== DUSP22, Dual specificity protein phosphatase 22 in Homo sapiens ==

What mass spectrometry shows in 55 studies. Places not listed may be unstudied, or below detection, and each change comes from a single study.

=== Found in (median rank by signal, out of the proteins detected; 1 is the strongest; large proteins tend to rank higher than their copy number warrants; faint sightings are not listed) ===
* platelets	no. 1500 of 3500 (5 studies, 1100 to 2200)
* neutrophils	no. 1800 of 3900 (2 studies, 1400 to 2100)
* blood platelets	no. 1400 of 2600 (2 studies, 1200 to 1700)
* MM.1S cells	no. 3300 of 6900 (4 studies, 2300 to 4400)
* carotid atherosclerotic plaque	no. 2700 of 4400 (1 study)
* Merkel cell carcinoma xenograft tumor (Homo sapiens with Mus musculus)	no. 4200 of 11000 (1 study)
* iPSC-derived macrophages	no. 3500 of 7200 (2 studies, 2800 to 4200)
* monocyte-derived mature dendritic cells (Homo sapiens with Human alphaherpesvirus 1)	no. 2600 of 3900 (1 study)
* mature monocyte-derived dendritic cells	no. 2600 of 3800 (1 study)
* peripheral blood mononuclear cells	no. 3600 of 6300 (3 studies, 1900 to 3800)
* HepG2 cells	no. 4400 of 8400 (2 studies, 2900 to 5900)
* synovial membrane	no. 4000 of 7000 (1 study)
* skin organoid epidermis	no. 4200 of 7100 (1 study)
* leukemic stem/progenitor cells	no. 4500 of 7800 (1 study)
* lung endothelial cells	no. 4800 of 8500 (1 study)
* kidney endothelial cells	no. 4900 of 8500 (1 study)
* thoracic aorta	no. 4500 of 6800 (1 study)
* Ramos cells	no. 4600 of 6800 (1 study)
* RC-K8 cells	no. 5000 of 7800 (1 study)
* aortic endothelial cells	no. 5200 of 8600 (1 study)
* blood outgrowth endothelial cells	no. 5200 of 8300 (1 study)
* liver endothelial cells	no. 5300 of 8400 (1 study)
* endothelial colony forming cells	no. 5200 of 8300 (1 study)
* cardiac endothelial cells	no. 5300 of 8400 (1 study)
* brain endothelial cells	no. 5400 of 8500 (1 study)
* OPM-2 cells	no. 5400 of 8100 (1 study)
* lymphoma cell lines	no. 5700 of 9100 (1 study)
* HUVEC	no. 5600 of 8500 (1 study)
* HMy2.C1R cells	no. 5400 of 7700 (1 study)
* PANC-1 cells	no. 5500 of 7800 (1 study)
* colorectal tumor	no. 6200 of 10000 (1 study)
* mobilized peripheral blood CD34+ cells	no. 5600 of 8300 (1 study)

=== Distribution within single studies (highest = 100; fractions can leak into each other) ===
* HCC1187 cells 100, MCF7 cells 78, HCC1937 cells 73, HCC70 cells 67, down to SK-BR-3 cells 40
* T47D cells 100, HCC38 cells 89, MCF7 cells 64, MDA-MB-157 cells 61, down to BT-20 cells 37
* CCRF-SB cells 100, COG-LL-356h cells 60, TALL-104 cells 52, KOPN-8 cells 45, down to COG-LL-355h cells 13

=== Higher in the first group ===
* iPSC-derived endothelial cells (day 21) vs undifferentiated iPSCs [human iPSC-derived endothelial cells vs human induced pluripotent stem cells]: quantified only in iEC (n=3)
* day 17 of differentiation vs day 0 [human induced pluripotent stem cells differentiated into keratinocytes in culture]: 2x (n=5)
* day 11 of differentiation vs day 0 iPSCs [human Ff-I01 iPSCs differentiated into hepatocyte-like cells in 2D culture]: 1.7x (n=3)
* day 13 of differentiation vs day 0 iPSCs [human Ff-I01 iPSCs differentiated into hepatocyte-like cells in 2D culture]: 2.3x (n=3)
* day 21 of differentiation vs day 0 iPSCs [human Ff-I01 iPSCs differentiated into hepatocyte-like cells in 2D culture]: 3x (n=3)
* EZH2 inhibitor vs DMSO [human OCI-Ly18 diffuse large B cell lymphoma cells]: 2.2x (n=4)
* DOT1L inhibitor plus EZH2 inhibitor vs DMSO [human OCI-Ly18 diffuse large B cell lymphoma cells]: 2.1x (n=4)

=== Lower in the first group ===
* STIL vs FOXJ1-negative epithelium [laser-microdissected epithelial cells from human fallopian tube lesions and high-grade serous carcinoma]: 1.9x (n=8)
* CB039 (24 h) vs DMSO [human HCT-116 colon cancer cells]: 3.5x (n=4)
* doxycycline-induced SPG7 E409Q vs uninduced (DMSO) [human HEK cells with inducible His-tagged SPG7]: 1.7x (n=5)
* miR-34a vs negative control siRNA [human HEK293T cells]: 1.4x (n=5)
* 10 µM DUBTAC A1 (48 h) vs DMSO [human Huh7 cells]: 2.1x (n=3)
* replicative senescence vs proliferative cells [human IMR90 lung fibroblasts]: 1.6x (n=4)
* iPSC 201B7 vs parental dermal fibroblasts [human induced pluripotent stem cells 201B7 vs human dermal fibroblasts HDF1388 in culture]: 2.4x (n=3)
* lesional psoriasis skin vs healthy control skin [laser-microdissected inner epidermis (excluding stratum corneum) of human skin biopsies]: 1.9x (n=8)
* compound T (48 h) vs DMSO [human LNCaP cells]: 1.7x (n=3)
* tamoxifen-resistant (TAMR) vs parental, both serum-starved and unstimulated [human MCF7 breast cancer cells]: quantified only in parental 0 min (n=3)
* dexamethasone plus spironolactone 10 µM vs solvent control [human MM1.S multiple myeloma cells]: 1.6x (n=4)
* E14 (1 µM, 18 h) vs DMSO [human MM.1S multiple myeloma cells]: 1.8x (n=4)
* IFN-γ (48 h) vs no IFN-γ, both with negative control siRNA [human NCI-H1944 lung adenocarcinoma cells]: 1.4x (n=3)
* IFN-γ (48 h) vs no IFN-γ, both with PTP4A1 siRNA [human NCI-H1944 lung adenocarcinoma cells]: 1.4x (n=3)
* compound T (48 h) vs DMSO [human PC3 cells]: 2.6x (n=3)
* 10 µM TBBPA vs DMSO (8 days) [in vitro differentiated human SGBS adipocytes]: 2.5x (n=4)
* hypoxia vs normoxia, both at pH 6.4 [human SW1222 colorectal cancer cells]: 6.1x (n=3)
* acidic pH 6.4 vs pH 7.4, both in hypoxia [human SW1222 colorectal cancer cells]: 7.9x (n=3)
* temozolomide for 6 days vs untreated [human U251 glioblastoma cells under continuous temozolomide treatment]: 1.6x (n=5)

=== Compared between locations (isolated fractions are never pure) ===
* HepG2 cells vs PH5CH hepatocytes [Homo sapiens]: 21x higher (n=3)